# EHI_011210 Elongation factor 1-alpha, Entamoeba histolytica

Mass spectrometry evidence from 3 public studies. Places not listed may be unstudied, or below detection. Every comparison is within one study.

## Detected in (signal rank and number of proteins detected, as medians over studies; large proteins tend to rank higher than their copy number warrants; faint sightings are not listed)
cultured cells	no. 7 of 1800 (1 study)
3D intestinal model (Homo sapiens with Entamoeba histolytica)	no. 16 of 1200 (1 study)

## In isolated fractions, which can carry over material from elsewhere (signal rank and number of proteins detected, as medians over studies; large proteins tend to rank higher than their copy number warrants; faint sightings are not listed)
cultured cells, nucleus	no. 22 of 730 (1 study)

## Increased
Entamoeba histolytica infection vs uninfected — 3D intestinal tissue model of human colon — 3.7× (n=3)